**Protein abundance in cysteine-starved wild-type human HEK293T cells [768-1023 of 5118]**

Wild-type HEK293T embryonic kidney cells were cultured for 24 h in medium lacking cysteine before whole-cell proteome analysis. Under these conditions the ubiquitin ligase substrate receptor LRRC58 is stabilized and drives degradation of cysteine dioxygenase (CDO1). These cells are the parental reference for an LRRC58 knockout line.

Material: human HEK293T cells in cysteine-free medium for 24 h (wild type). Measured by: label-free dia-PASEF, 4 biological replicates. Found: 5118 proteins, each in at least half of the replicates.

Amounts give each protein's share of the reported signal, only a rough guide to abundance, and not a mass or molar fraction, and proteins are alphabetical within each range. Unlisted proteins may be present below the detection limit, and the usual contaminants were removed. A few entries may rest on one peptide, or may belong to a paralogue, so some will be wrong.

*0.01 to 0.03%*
symbol	protein name
AAMDC	Mth938 domain-containing protein
AAMP	Angio-associated migratory cell protein
AARS1	Alanine--tRNA ligase, cytoplasmic
ACADM	Medium-chain specific acyl-CoA dehydrogenase, mitochondrial
ADRM1	Proteasomal ubiquitin receptor ADRM1
AKR1A1	Aldo-keto reductase family 1 member A1
AKR1B1	Aldo-keto reductase family 1 member B1
ARGLU1	Arginine and glutamate-rich protein 1
ARL3	ADP-ribosylation factor-like protein 3
ARL6IP4	ADP-ribosylation factor-like protein 6-interacting protein 4
ASNS	Asparagine synthetase [glutamine-hydrolyzing]
ATF1	Cyclic AMP-dependent transcription factor ATF-1
ATOX1	Copper transport protein ATOX1
ATP1B3	Sodium/potassium-transporting ATPase subunit beta-3
ATP5MK	ATP synthase F(0) complex subunit k, mitochondrial
ATXN2L	Ataxin-2-like protein
ATXN7L3B	Ataxin-7-like protein 3B
BAG3	BAG family molecular chaperone regulator 3
BCL7A	B-cell CLL/lymphoma 7 protein family member A
BIRC5	Baculoviral IAP repeat-containing protein 5
BRD7	Bromodomain-containing protein 7
CALD1	Caldesmon
CAND1	Cullin-associated NEDD8-dissociated protein 1
CAPZA1	F-actin-capping protein subunit alpha-1
CAST	Calpastatin
CBFB	Core-binding factor subunit beta
CCDC137	Coiled-coil domain-containing protein 137
CDK2AP1	Cyclin-dependent kinase 2-associated protein 1
CFL2	Cofilin-2
CGGBP1	CGG triplet repeat-binding protein 1
CHMP1A	Charged multivesicular body protein 1a
CHMP5	Charged multivesicular body protein 5
CHORDC1	Cysteine and histidine-rich domain-containing protein 1
CHRAC1	Chromatin accessibility complex protein 1
CKAP5	Cytoskeleton-associated protein 5
CKS1B	Cyclin-dependent kinases regulatory subunit 1
CKS2	Cyclin-dependent kinases regulatory subunit 2
CLIC4	Chloride intracellular channel protein 4
CMC2	COX assembly mitochondrial protein 2 homolog
COX7A2	Cytochrome c oxidase subunit 7A2, mitochondrial
COX7C	Cytochrome c oxidase subunit 7C, mitochondrial
CPNE3	Copine-3
CPSF6	Cleavage and polyadenylation specificity factor subunit 6
CRELD2	Protein disulfide isomerase CRELD2
CTCF	Transcriptional repressor CTCF
CTSL	Procathepsin L
CUSTOS	Protein CUSTOS
DCTN1	Dynactin subunit 1
DDB1	DNA damage-binding protein 1
DDX17	Probable ATP-dependent RNA helicase DDX17
DHX15	ATP-dependent RNA helicase DHX15
DIAPH1	Protein diaphanous homolog 1
DLST	Dihydrolipoyllysine-residue succinyltransferase component of 2-oxoglutarate dehydrogenase complex, mitochondrial
DNAJA2	DnaJ homolog subfamily A member 2
DRAP1	Dr1-associated corepressor
DSG2	Desmoglein-2
DYNC1I2	Cytoplasmic dynein 1 intermediate chain 2
ECI1	Enoyl-CoA delta isomerase 1, mitochondrial
EEA1	Early endosome antigen 1
EIF3B	Eukaryotic translation initiation factor 3 subunit B
EIF3C	Eukaryotic translation initiation factor 3 subunit C
EIF3F	Eukaryotic translation initiation factor 3 subunit F
EIF3H	Eukaryotic translation initiation factor 3 subunit H
EIF3M	Eukaryotic translation initiation factor 3 subunit M
EIF4G1	Eukaryotic translation initiation factor 4 gamma 1
EIF5	Eukaryotic translation initiation factor 5
EPB41L2	Band 4.1-like protein 2
ERP44	Endoplasmic reticulum resident protein 44
ETFB	Electron transfer flavoprotein subunit beta
EZR	Ezrin
FAM50A	Protein FAM50A
FIS1	Mitochondrial fission 1 protein
FSAF1	40S small subunit processome assembly factor 1
FUNDC2	FUN14 domain-containing protein 2
FXN	Frataxin, mitochondrial
GADD45GIP1	Large ribosomal subunit protein mL64
GATC	Glutamyl-tRNA(Gln) amidotransferase subunit C, mitochondrial
GGCT	Gamma-glutamylcyclotransferase
GLOD4	Glyoxalase domain-containing protein 4
GLS	Glutaminase kidney isoform, mitochondrial
GOLGA2	Golgin subfamily A member 2
GPATCH4	G patch domain-containing protein 4
GPATCH8	G patch domain-containing protein 8
GRB2	Growth factor receptor-bound protein 2
GRWD1	Glutamate-rich WD repeat-containing protein 1
GSPT1	Eukaryotic peptide chain release factor GTP-binding subunit ERF3A
GSPT2	Eukaryotic peptide chain release factor GTP-binding subunit ERF3B
GSTO1	Glutathione S-transferase omega-1
GTF2A1	Transcription initiation factor IIA subunit 1
GYG1	Glycogenin-1
HDAC1	Histone deacetylase 1
HDDC2	5'-deoxynucleotidase HDDC2
HEBP2	Heme-binding protein 2
HIRIP3	HIRA-interacting protein 3
HK1	Hexokinase-1
HNRNPH2	Heterogeneous nuclear ribonucleoprotein H2
IK	Protein Red
ILF3	Interleukin enhancer-binding factor 3
INIP	SOSS complex subunit C
IPO5	Importin-5
IQGAP1	Ras GTPase-activating-like protein IQGAP1
IRF2BP2	Interferon regulatory factor 2-binding protein 2
KNOP1	Lysine-rich nucleolar protein 1
LBR	Delta(14)-sterol reductase LBR
LGALS1	Galectin-1
LIN7C	Protein lin-7 homolog C
LONP1	Lon protease homolog, mitochondrial
LRPPRC	Leucine-rich PPR motif-containing protein, mitochondrial
LRRFIP1	Leucine-rich repeat flightless-interacting protein 1
LSM4	U6 snRNA-associated Sm-like protein LSm4
LSM6	U6 snRNA-associated Sm-like protein LSm6
LYN	Tyrosine-protein kinase Lyn
LZIC	Protein LZIC
M6PR	Cation-dependent mannose-6-phosphate receptor
MACROH2A1	Core histone macro-H2A.1
MAD2L1	Mitotic spindle assembly checkpoint protein MAD2A
MAGOH	Protein mago nashi homolog
MAP1B	Microtubule-associated protein 1B
MAX	Protein max
MBD3	Methyl-CpG-binding domain protein 3
MCM6	DNA replication licensing factor MCM6
MCM7	DNA replication licensing factor MCM7
MEAF6	Chromatin modification-related protein MEAF6
MECP2	Methyl-CpG-binding protein 2
MLLT11	Protein AF1q
MPHOSPH6	M-phase phosphoprotein 6
MRPS12	Small ribosomal subunit protein uS12m
MRPS28	Small ribosomal subunit protein bS1m
MRPS31	Small ribosomal subunit protein mS31
MTDH	Protein LYRIC
MTHFD1	C-1-tetrahydrofolate synthase, cytoplasmic
MTHFD2	Bifunctional methylenetetrahydrofolate dehydrogenase/cyclohydrolase, mitochondrial
MYL1/MYL3	Myosin light chain 1/3, skeletal muscle isoform
NDUFAF2	NADH dehydrogenase [ubiquinone] 1 alpha subcomplex assembly factor 2
NDUFAF3	NADH dehydrogenase [ubiquinone] 1 alpha subcomplex assembly factor 3
NELFE	Negative elongation factor E
NKAP	NF-kappa-B-activating protein
NOL12	Nucleolar protein 12
NPEPPS	Puromycin-sensitive aminopeptidase
NSF	Vesicle-fusing ATPase
NUFIP2	FMR1-interacting protein NUFIP2
NUMA1	Nuclear mitotic apparatus protein 1
NUP153	Nuclear pore complex protein Nup153
NUP214	Nuclear pore complex protein Nup214
NUP43	Nucleoporin Nup43
NUP93	Nuclear pore complex protein Nup93
OTUB1	Ubiquitin thioesterase OTUB1
PABPC4	Polyadenylate-binding protein 4
PAFAH1B3	Platelet-activating factor acetylhydrolase IB subunit alpha1
PBDC1	Protein PBDC1
PDHA1	Pyruvate dehydrogenase E1 component subunit alpha, somatic form, mitochondrial
PDHB	Pyruvate dehydrogenase E1 component subunit beta, mitochondrial
PEA15	Astrocytic phosphoprotein PEA-15
PFKP	ATP-dependent 6-phosphofructokinase, platelet type
PGD	6-phosphogluconate dehydrogenase, decarboxylating
PGM1	Phosphoglucomutase-1
PHF23	PHD finger protein 23
POLE4	DNA polymerase epsilon subunit 4
POLR1G	DNA-directed RNA polymerase I subunit RPA34
POLR2D	DNA-directed RNA polymerase II subunit RPB4
POLR2J2	DNA-directed RNA polymerase II subunit RPB11-b1
POLR2K	DNA-directed RNA polymerases I, II, and III subunit RPABC4
PPIH	Peptidyl-prolyl cis-trans isomerase H
PPP1CB	Serine/threonine-protein phosphatase PP1-beta catalytic subunit
PPP1R12A	Protein phosphatase 1 regulatory subunit 12A
PPP1R2	Protein phosphatase inhibitor 2
PPP2R1A	Serine/threonine-protein phosphatase 2A 65 kDa regulatory subunit A alpha isoform
PPP3R1	Calcineurin subunit B type 1
PRPF40A	Pre-mRNA-processing factor 40 homolog A
PRRC2A	Protein PRRC2A
PRRC2C	Protein PRRC2C
PSMA3	Proteasome subunit alpha type-3
PSMA6	Proteasome subunit alpha type-6
PSMA7	Proteasome subunit alpha type-7
PSMB1	Proteasome subunit beta type-1
PSMB2	Proteasome subunit beta type-2
PSMB7	Proteasome subunit beta type-7
PSMC2	26S proteasome regulatory subunit 7
PSMC4	26S proteasome regulatory subunit 6B
PSMD10	26S proteasome non-ATPase regulatory subunit 10
PSMD11	26S proteasome non-ATPase regulatory subunit 11
PSMD2	26S proteasome non-ATPase regulatory subunit 2
PSMD9	26S proteasome non-ATPase regulatory subunit 9
PSME1	Proteasome activator complex subunit 1
PSME3	Proteasome activator complex subunit 3
PYGL	Glycogen phosphorylase, liver form
RAB11B	Ras-related protein Rab-11B
RANBP3	Ran-binding protein 3
RANBP6	Ran-binding protein 6
RCC1	Regulator of chromosome condensation
RHOA	Transforming protein RhoA
RING1	E3 ubiquitin-protein ligase RING1
RNASEH2C	Ribonuclease H2 subunit C
RNH1	Ribonuclease inhibitor
RPE	Ribulose-phosphate 3-epimerase
RPL10A	Large ribosomal subunit protein uL1
RPL13A	Large ribosomal subunit protein uL13
RPL15	Large ribosomal subunit protein eL15
RPL21	Large ribosomal subunit protein eL21
RPL3	Large ribosomal subunit protein uL3
RPL35A	Large ribosomal subunit protein eL33
RPL5	Large ribosomal subunit protein uL18
RPL6	Large ribosomal subunit protein eL6
RPL9	Large ribosomal subunit protein uL6
RPS11	Small ribosomal subunit protein uS17
RPS24	Small ribosomal subunit protein eS24
RRP1B	Ribosomal RNA processing protein 1 homolog B
RSL24D1	Probable ribosome biogenesis protein RLP24
RTN4	Reticulon-4
SAP30BP	SAP30-binding protein
SCRN1	Secernin-1
SEC13	Protein SEC13 homolog
SELENOF	Selenoprotein F
SF3A1	Splicing factor 3A subunit 1
SF3A2	Splicing factor 3A subunit 2
SH3BGRL3	SH3 domain-binding glutamic acid-rich-like protein 3
SLC25A5	ADP/ATP translocase 2
SNAP29	Synaptosomal-associated protein 29
SNCA	Alpha-synuclein
SNCG	Gamma-synuclein
SNRNP27	U4/U6.U5 small nuclear ribonucleoprotein 27 kDa protein
SNRPA1	U2 small nuclear ribonucleoprotein A'
SNRPB2	U2 small nuclear ribonucleoprotein B''
SNX12	Sorting nexin-12
SRM	Spermidine synthase
SRRT	Serrate RNA effector molecule homolog
SS18	Protein SSXT
SSRP1	FACT complex subunit SSRP1
STAM	Signal transducing adapter molecule 1
STOML2	Stomatin-like protein 2, mitochondrial
SUCLG1	Succinate--CoA ligase [ADP/GDP-forming] subunit alpha, mitochondrial
SUMF2	Inactive C-alpha-formylglycine-generating enzyme 2
TARS1	Threonine--tRNA ligase 1, cytoplasmic
TERF2IP	Telomeric repeat-binding factor 2-interacting protein 1
THOC3	THO complex subunit 3
TOMM20	Mitochondrial import receptor subunit TOM20 homolog
TP53	Cellular tumor antigen p53
TPD52	Tumor protein D52
TRIAP1	TP53-regulated inhibitor of apoptosis 1
TRMT112	Multifunctional methyltransferase subunit TRM112-like protein
TSSC4	U5 small nuclear ribonucleoprotein TSSC4
TUBB2A	Tubulin beta-2A chain
TXNL1	Thioredoxin-like protein 1
UBA2	SUMO-activating enzyme subunit 2
UBE2D3	Ubiquitin-conjugating enzyme E2 D3
UBE2N	Ubiquitin-conjugating enzyme E2 N
UBL4A	Ubiquitin-like protein 4A
UQCC2	Ubiquinol-cytochrome c reductase complex assembly factor 2
VAPA	Vesicle-associated membrane protein-associated protein A
VTA1	Vacuolar protein sorting-associated protein VTA1 homolog
WASL	Actin nucleation-promoting factor WASL
XPO1	Exportin-1
ZCCHC9	Zinc finger CCHC domain-containing protein 9
ZMAT2	Zinc finger matrin-type protein 2
ZNF326	DBIRD complex subunit ZNF326
ZYX	Zyxin